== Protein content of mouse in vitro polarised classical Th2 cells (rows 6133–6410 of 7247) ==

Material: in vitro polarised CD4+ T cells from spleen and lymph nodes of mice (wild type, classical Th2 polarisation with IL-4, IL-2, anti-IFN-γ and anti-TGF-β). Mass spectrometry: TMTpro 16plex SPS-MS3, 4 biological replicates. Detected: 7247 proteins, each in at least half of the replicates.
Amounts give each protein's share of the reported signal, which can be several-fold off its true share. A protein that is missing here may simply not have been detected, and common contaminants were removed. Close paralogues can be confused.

Tmem222 (Transmembrane protein 222): 7.4 ppm; Lrp8 (Low-density lipoprotein receptor-related protein 8): 7.4 ppm; Thumpd2 (U6 snRNA (guanine-N(2))-methyltransferase THUMPD2): 7.4 ppm; Abhd4 ((Lyso)-N-acylphosphatidylethanolamine lipase): 7.4 ppm; Irak2 (Interleukin-1 receptor-associated kinase-like 2): 7.4 ppm; Tnip3 (TNFAIP3 interacting protein 3): 7.4 ppm; Ube2g1 (Ubiquitin-conjugating enzyme E2 G1): 7.4 ppm; Mink1 (Misshapen-like kinase 1): 7.4 ppm; Ghdc (GH3 domain-containing protein): 7.3 ppm; Zbtb33 (Transcriptional regulator Kaiso): 7.3 ppm; Dusp5 (Dual specificity protein phosphatase): 7.3 ppm; Dxo (Decapping and exoribonuclease protein): 7.3 ppm; Arhgap35 (Rho GTPase-activating protein 35): 7.3 ppm; Sinhcaf (SIN3-HDAC complex-associated factor): 7.3 ppm; Gprasp1 (G-protein coupled receptor-associated sorting protein 1): 7.3 ppm; Mindy2 (Ubiquitin carboxyl-terminal hydrolase MINDY-2): 7.3 ppm; Nudt3 (Diphosphoinositol polyphosphate phosphohydrolase 1): 7.3 ppm; Bloc1s5 (Biogenesis of lysosome-related organelles complex 1 subunit 5): 7.3 ppm; Rpusd3 (Mitochondrial mRNA pseudouridine synthase Rpusd3): 7.3 ppm; Adcy6 (Adenylate cyclase type 6): 7.3 ppm; Hgsnat (Heparan-alpha-glucosaminide N-acetyltransferase): 7.3 ppm; Tmem147 (BOS complex subunit TMEM147): 7.3 ppm; Phf12 (PHD finger protein 12): 7.3 ppm; Tbc1d20 (TBC1 domain family member 20): 7.3 ppm; Taf1a (TATA box-binding protein-associated factor RNA polymerase I subunit A): 7.3 ppm; Fbxo45 (F-box/SPRY domain-containing protein 1): 7.3 ppm; Homer3 (Homer protein homolog 3): 7.2 ppm.
Mterf2 (Transcription termination factor 2, mitochondrial): 7.2 ppm; Pxmp4 (Peroxisomal membrane protein 4): 7.2 ppm; Spns1 (Protein spinster homolog 1): 7.2 ppm; Rad54b (DNA repair and recombination protein RAD54B): 7.2 ppm; Edem3 (ER degradation-enhancing alpha-mannosidase-like protein 3): 7.2 ppm; Phc3 (Polyhomeotic-like protein 3): 7.2 ppm; Dcaf4 (DDB1- and CUL4-associated factor 4): 7.2 ppm; Recql4 (ATP-dependent DNA helicase Q4): 7.2 ppm; Cyp4f16 (Cytochrome P450 CYP4F16): 7.2 ppm; Q9D7E4 (UPF0449 protein C19orf25 homolog): 7.2 ppm; Trnau1ap (tRNA selenocysteine 1-associated protein 1): 7.1 ppm; Rit1 (GTP-binding protein Rit1): 7.1 ppm; Myc (Myc proto-oncogene protein): 7.1 ppm; Ppp2r3c (Serine/threonine-protein phosphatase 2A regulatory subunit B'' subunit gamma): 7.1 ppm; Mdm4 (Protein Mdm4): 7.1 ppm; Gan (Gigaxonin): 7.1 ppm; Uvrag (UV radiation resistance-associated protein): 7.1 ppm; Nprl2 (GATOR1 complex protein NPRL2): 7.1 ppm; Rufy2 (RUN and FYVE domain-containing protein 2): 7.1 ppm; Pdcd2l (Programmed cell death protein 2-like): 7.1 ppm; Atp11a (Phospholipid-transporting ATPase IH): 7.1 ppm; Mrps28 (Small ribosomal subunit protein bS1m): 7 ppm; Sh2d1a (SH2 domain-containing protein 1A): 7 ppm; Egfr (Epidermal growth factor receptor): 7 ppm; Myo19 (Unconventional myosin-XIX): 7 ppm; Ppp2r2d (Serine/threonine-protein phosphatase 2A 55 kDa regulatory subunit B delta isoform): 7 ppm; Trub2 (Pseudouridylate synthase TRUB2, mitochondrial): 7 ppm.
Zbed6 (Zinc finger BED domain-containing protein 6): 7 ppm; Fam193b (Protein FAM193B): 7 ppm; Yod1 (Ubiquitin thioesterase OTU1): 7 ppm; Nipa2 (Magnesium transporter NIPA2): 7 ppm; Ccne1 (G1/S-specific cyclin-E1): 7 ppm; Gpam (Glycerol-3-phosphate acyltransferase 1, mitochondrial): 7 ppm; Irf6 (Interferon regulatory factor 6): 7 ppm; Appbp2 (Amyloid protein-binding protein 2): 7 ppm; Abracl (Costars family protein ABRACL): 7 ppm; Zc4h2 (Zinc finger C4H2 domain-containing protein): 7 ppm; Slx4ip (Protein SLX4IP): 7 ppm; Spats2 (Spermatogenesis-associated serine-rich protein 2): 7 ppm; Brms1l (Breast cancer metastasis-suppressor 1-like protein): 6.9 ppm; Lgmn (Legumain): 6.9 ppm; Diaph2 (Protein diaphanous homolog 2): 6.9 ppm; Cuedc2 (CUE domain-containing protein 2): 6.9 ppm; Dpf1 (Zinc finger protein neuro-d4): 6.9 ppm; Txndc11 (Thioredoxin domain-containing protein 11): 6.9 ppm; Rab12 (Ras-related protein Rab-12): 6.9 ppm; Acad11 (Acyl-CoA dehydrogenase family member 11): 6.9 ppm; Ing4 (Inhibitor of growth protein 4): 6.9 ppm; Sirt4 (NAD-dependent protein lipoamidase sirtuin-4, mitochondrial): 6.9 ppm; B3gat3 (Galactosylgalactosylxylosylprotein 3-beta-glucuronosyltransferase 3): 6.9 ppm; Pacc1 (Proton-activated chloride channel): 6.9 ppm; Usp42 (Ubiquitin carboxyl-terminal hydrolase 42): 6.9 ppm; Arl6ip6 (ADP-ribosylation factor-like protein 6-interacting protein 6): 6.9 ppm; Bin3 (Bridging integrator 3): 6.9 ppm.
Ppt2 (Lysosomal thioesterase PPT2): 6.9 ppm; Smim26 (Gene model 561, (NCBI)): 6.9 ppm; Rbak (RB-associated KRAB zinc finger protein): 6.9 ppm; Nudt8 (Mitochondrial coenzyme A diphosphatase NUDT8): 6.8 ppm; Tbpl1 (TATA box-binding protein-like 1): 6.8 ppm; Arhgef18 (Rho guanine nucleotide exchange factor 18): 6.8 ppm; Cep83 (Centrosomal protein of 83 kDa): 6.8 ppm; Ghitm (Growth hormone-inducible transmembrane protein): 6.8 ppm; Nbr1 (Next to BRCA1 gene 1 protein): 6.8 ppm; Obsl1 (Obscurin-like protein 1): 6.8 ppm; Fbxo5 (F-box only protein 5): 6.8 ppm; Ung (Uracil-DNA glycosylase): 6.8 ppm; Ppp1r13b (Apoptosis-stimulating of p53 protein 1): 6.8 ppm; Etnk1 (Ethanolamine kinase 1): 6.8 ppm; Slc12a6 (Solute carrier family 12 member 6): 6.8 ppm; Fem1al/Fem1aa (Protein fem-1 homolog A-like): 6.7 ppm; Hid1 (Protein HID1): 6.7 ppm; Stfa1 (Stefin-1): 6.7 ppm; Aldh1l2 (Mitochondrial 10-formyltetrahydrofolate dehydrogenase): 6.7 ppm; Txndc15 (Thioredoxin domain-containing protein 15): 6.7 ppm; Trim3 (Tripartite motif-containing protein 3): 6.7 ppm; Tuba3a (Tubulin alpha-3 chain): 6.7 ppm; Rnasel (2-5A-dependent ribonuclease): 6.7 ppm; Ccdc82 (Coiled-coil domain-containing protein 82): 6.7 ppm; Pitpnm2 (Membrane-associated phosphatidylinositol transfer protein 2): 6.7 ppm; Znf653 (Zinc finger protein 653): 6.7 ppm; Rwdd2b (RWD domain-containing protein 2B): 6.7 ppm.
Bcr (Breakpoint cluster region protein): 6.6 ppm; Fam120b (Constitutive coactivator of peroxisome proliferator-activated receptor gamma): 6.6 ppm; Trappc6a (Trafficking protein particle complex subunit 6A): 6.6 ppm; Elovl1 (Very long chain fatty acid elongase 1): 6.6 ppm; Pced1b (PC-esterase domain-containing protein 1B): 6.6 ppm; Mrpl35 (Large ribosomal subunit protein bL35m): 6.6 ppm; Bltp3a (Bridge-like lipid transfer protein family member 3A): 6.6 ppm; Gas2l3 (GAS2-like protein 3): 6.6 ppm; Rtel1 (Regulator of telomere elongation helicase 1): 6.6 ppm; Socs3 (Suppressor of cytokine signaling 3): 6.6 ppm; Mllt6 (Myeloid/lymphoid or mixed-lineage leukemia; translocated to, 6): 6.6 ppm; Thnsl2 (Threonine synthase-like 2): 6.6 ppm; Ube2b (Ubiquitin-conjugating enzyme E2 B): 6.6 ppm; Rnf168 (E3 ubiquitin-protein ligase RNF168): 6.6 ppm; Ralgps2 (Ras-specific guanine nucleotide-releasing factor RalGPS2): 6.5 ppm; Ciao2b (Cytosolic iron-sulfur assembly component 2B): 6.5 ppm; Glipr1 (Glioma pathogenesis-related protein 1): 6.5 ppm; Midn (Midnolin): 6.5 ppm; Vmp1 (Vacuole membrane protein 1): 6.5 ppm; Phlda3 (Pleckstrin homology-like domain family A member 3): 6.5 ppm; Taf1b (TATA box-binding protein-associated factor RNA polymerase I subunit B): 6.5 ppm; Fhip2b (FHF complex subunit HOOK-interacting protein 2B): 6.5 ppm; Tmem11 (Transmembrane protein 11, mitochondrial): 6.5 ppm; Zfp169 (Zinc finger protein 169): 6.5 ppm; Tyk2 (Non-receptor tyrosine-protein kinase TYK2): 6.5 ppm; Slc25a15 (Mitochondrial ornithine transporter 1): 6.5 ppm; Alg9 (Alpha-1,2-mannosyltransferase ALG9): 6.5 ppm.
Trim26 (Tripartite motif-containing protein 26): 6.5 ppm; Mrpl28 (Large ribosomal subunit protein bL28m): 6.5 ppm; Ctsl (Procathepsin L): 6.5 ppm; Mrpl55 (Large ribosomal subunit protein mL55): 6.4 ppm; Optn (Optineurin): 6.4 ppm; Elmod2 (ELMO domain-containing protein 2): 6.4 ppm; Pknox1/Pknox2 (Homeobox protein PKNOX1): 6.4 ppm; Ric1 (Guanine nucleotide exchange factor subunit RIC1): 6.4 ppm; Herpud1 (Homocysteine-responsive endoplasmic reticulum-resident ubiquitin-like domain member 1 protein): 6.4 ppm; Trim35 (E3 ubiquitin-protein ligase TRIM35): 6.4 ppm; Ndst2 (Bifunctional heparan sulfate N-deacetylase/N-sulfotransferase 2): 6.4 ppm; Zfp472 (Zinc finger protein 472): 6.4 ppm; Rflnb (Refilin-B): 6.4 ppm; Gtpbp6 (Putative GTP-binding protein 6): 6.4 ppm; Slc39a6 (Zinc transporter ZIP6): 6.4 ppm; Usp11 (Ubiquitin carboxyl-terminal hydrolase 11): 6.4 ppm; Aff4 (AF4/FMR2 family member 4): 6.4 ppm; Retreg1 (Reticulophagy regulator 1): 6.4 ppm; Als2 (Alsin): 6.4 ppm; Sgf29 (SAGA-associated factor 29): 6.3 ppm; Ociad2 (OCIA domain-containing protein 2): 6.3 ppm; Wrn (Bifunctional 3'-5' exonuclease/ATP-dependent helicase WRN): 6.3 ppm; Smurf2 (E3 ubiquitin-protein ligase SMURF2): 6.3 ppm; Helq (Helicase POLQ-like): 6.3 ppm; Plekha7 (Pleckstrin homology domain-containing family A member 7): 6.3 ppm; Tdrkh (Tudor and KH domain-containing protein): 6.3 ppm; Znf394 (Zinc finger protein 394): 6.3 ppm.
Pop7 (Ribonuclease P protein subunit p20): 6.3 ppm; Atp6v1g1 (V-type proton ATPase subunit G 1): 6.3 ppm; Gstt1 (Glutathione S-transferase theta-1): 6.3 ppm; Bicral (BRD4-interacting chromatin-remodeling complex-associated protein-like): 6.3 ppm; Zc3hav1l (Zinc finger CCCH-type antiviral protein 1-like): 6.3 ppm; Arv1 (Protein ARV1): 6.3 ppm; Antkmt (Adenine nucleotide translocase lysine N-methyltransferase): 6.3 ppm; Nudt18 (8-oxo-dGDP phosphatase NUDT18): 6.3 ppm; Sephs2 (Selenide, water dikinase 2): 6.3 ppm; Emc10 (ER membrane protein complex subunit 10): 6.3 ppm; Lgalsl (Galectin-related protein): 6.2 ppm; Ncoa4 (Nuclear receptor coactivator 4): 6.2 ppm; Pkn3 (Serine/threonine-protein kinase N3): 6.2 ppm; Ndfip2 (NEDD4 family-interacting protein 2): 6.2 ppm; Slc25a16 (Solute carrier family 25 member 16): 6.2 ppm; Fbrs (Probable fibrosin-1): 6.2 ppm; Rasal1 (RasGAP-activating-like protein 1): 6.2 ppm; Mrnip (MRN complex-interacting protein): 6.2 ppm; Trappc14 (Trafficking protein particle complex subunit 14): 6.2 ppm; Fbxo11 (F-box only protein 11): 6.2 ppm; Rpgrip1l (Protein fantom): 6.2 ppm; Cep41 (Centrosomal protein of 41 kDa): 6.2 ppm; Rnf113a1 (Ring finger protein 113A1): 6.2 ppm; Maml1 (Mastermind-like protein 1): 6.2 ppm; Mrpl34 (Large ribosomal subunit protein bL34m): 6.1 ppm; Trbv1 (T-cell receptor beta chain V region E1): 6.1 ppm; Pphln1 (Periphilin-1): 6.1 ppm.
Nxpe3 (Family with sequence similarity 55, member C): 6.1 ppm; Usp30 (Ubiquitin carboxyl-terminal hydrolase 30): 6.1 ppm; Stx2 (Syntaxin-2): 6.1 ppm; Hipk1 (Homeodomain-interacting protein kinase 1): 6.1 ppm; Mpnd (MPN domain-containing protein): 6.1 ppm; Trim14 (Tripartite motif-containing protein 14): 6.1 ppm; Arf4 (ADP-ribosylation factor 4): 6.1 ppm; Rab23 (Ras-related protein Rab-23): 6.1 ppm; Prkra (Interferon-inducible double-stranded RNA-dependent protein kinase activator A): 6.1 ppm; Gm56451 (Predicted gene, 56451): 6.1 ppm; Mdm1 (Nuclear protein MDM1): 6.1 ppm; Plxna1 (Plexin-A1): 6 ppm; Cenpu (Centromere protein U): 6 ppm; Rest (RE1-silencing transcription factor): 6 ppm; Tmc6 (Transmembrane channel-like protein 6): 6 ppm; Cdh17 (Cadherin-17): 6 ppm; Axl (Tyrosine-protein kinase receptor UFO): 6 ppm; Pptc7 (Protein phosphatase PTC7 homolog): 6 ppm; Pex39 (Peroxisomal biogenesis factor 39): 6 ppm; Wdsub1 (WD repeat, SAM and U-box domain-containing protein 1): 6 ppm; Zhx1 (Zinc fingers and homeoboxes protein 1): 6 ppm; Nat9 (Alpha/beta-tubulin-N-acetyltransferase 9): 6 ppm; Rnf139 (E3 ubiquitin-protein ligase RNF139): 6 ppm; Mblac1 (Metallo-beta-lactamase domain-containing protein 1): 6 ppm; Matk (Megakaryocyte-associated tyrosine-protein kinase): 6 ppm; Mien1 (Migration and invasion enhancer 1): 6 ppm; Acp5 (Tartrate-resistant acid phosphatase type 5): 6 ppm.
Cd37 (Leukocyte antigen CD37): 6 ppm; Fn3krp (Ketosamine-3-kinase): 5.9 ppm; Spred2 (Sprouty-related, EVH1 domain-containing protein 2): 5.9 ppm; Deaf1 (Deformed epidermal autoregulatory factor 1 homolog): 5.9 ppm; Bpgm (Bisphosphoglycerate mutase): 5.9 ppm; Prss34 (Mast cell protease-11): 5.9 ppm; Nol12 (Nucleolar protein 12): 5.9 ppm; Znf865 (Zinc finger protein 865): 5.9 ppm; Cdc7 (Cell division cycle 7-related protein kinase): 5.9 ppm; Gnb4 (Guanine nucleotide-binding protein subunit beta-4): 5.9 ppm; Npm3 (Nucleoplasmin-3): 5.9 ppm; Cish (Cytokine-inducible SH2-containing protein): 5.9 ppm; Mrgbp (MRG/MORF4L-binding protein): 5.8 ppm; Enox2 (Ecto-NOX disulfide-thiol exchanger 2): 5.8 ppm; Phf21a (PHD finger protein 21A): 5.8 ppm; Mdm2 (E3 ubiquitin-protein ligase Mdm2): 5.8 ppm; Trpm7 (Transient receptor potential cation channel subfamily M member 7): 5.8 ppm; Znf445 (Zinc finger protein 445): 5.8 ppm; Irak1 (Interleukin-1 receptor-associated kinase 1): 5.8 ppm; Wdr53 (WD repeat-containing protein 53): 5.8 ppm; Atp8a1 (Phospholipid-transporting ATPase IA): 5.8 ppm; Nrip1 (Nuclear receptor-interacting protein 1): 5.8 ppm; Col1a1 (Collagen alpha-1(I) chain): 5.8 ppm; Spidr (DNA repair-scaffolding protein): 5.8 ppm; Sntb2 (Beta-2-syntrophin): 5.8 ppm; Gprasp2 (G-protein coupled receptor-associated sorting protein 2): 5.8 ppm; Icam2 (Intercellular adhesion molecule 2): 5.8 ppm.
Ubxn2b (UBX domain-containing protein 2B): 5.8 ppm; Ppp1r3g (Protein phosphatase 1 regulatory subunit 3G): 5.8 ppm; Stk40 (Serine/threonine-protein kinase 40): 5.8 ppm; Iqsec1 (IQ motif and SEC7 domain-containing protein 1): 5.8 ppm; Ca2 (Carbonic anhydrase 2): 5.8 ppm; Osbpl3 (Oxysterol-binding protein-related protein 3): 5.8 ppm; Rap2b (Ras-related protein Rap-2b): 5.7 ppm; D17h6s53e (Uncharacterized protein C6orf47 homolog): 5.7 ppm; Arhgef12 (Rho guanine nucleotide exchange factor 12): 5.7 ppm; Mid1ip1 (Mid1-interacting protein 1): 5.7 ppm; Med7 (Mediator of RNA polymerase II transcription subunit 7): 5.7 ppm; Sgpp1 (Sphingosine-1-phosphate phosphatase 1): 5.7 ppm; Clcn7 (H(+)/Cl(-) exchange transporter 7): 5.7 ppm; Slc25a14 (Brain mitochondrial carrier protein 1): 5.7 ppm; Mrm3 (rRNA methyltransferase 3, mitochondrial): 5.7 ppm; Zxdb (Zinc finger X-linked protein ZXDB): 5.7 ppm; Rccd1 (RCC1 domain-containing protein 1): 5.7 ppm; Bend5 (BEN domain-containing protein 5): 5.7 ppm; Slc25a33 (Solute carrier family 25 member 33): 5.7 ppm; Ifit1 (Antiviral innate immune response effector IFIT1): 5.7 ppm; Sdhaf4 (Succinate dehydrogenase assembly factor 4, mitochondrial): 5.7 ppm; Pin1 (Peptidyl-prolyl cis-trans isomerase NIMA-interacting 1): 5.7 ppm; Tab2 (TGF-beta-activated kinase 1 and MAP3K7-binding protein 2): 5.6 ppm; Ptrhd1 (Putative peptidyl-tRNA hydrolase PTRHD1): 5.6 ppm; Sfxn2 (Sideroflexin-2): 5.6 ppm; Fam32a (Protein FAM32A): 5.6 ppm; Zfp60 (Zinc finger protein 60): 5.6 ppm.
Prkx (cAMP-dependent protein kinase catalytic subunit PRKX): 5.6 ppm; Eapp (E2F-associated phosphoprotein): 5.6 ppm; Chek2 (Serine/threonine-protein kinase Chk2): 5.6 ppm; Rmi1 (RecQ-mediated genome instability protein 1): 5.6 ppm; Tbc1d31 (TBC1 domain family member 31): 5.6 ppm; Foxn3 (Forkhead box protein N3): 5.6 ppm; Szrd1 (SUZ RNA-binding domain-containing): 5.6 ppm; Chmp3 (Charged multivesicular body protein 3): 5.6 ppm.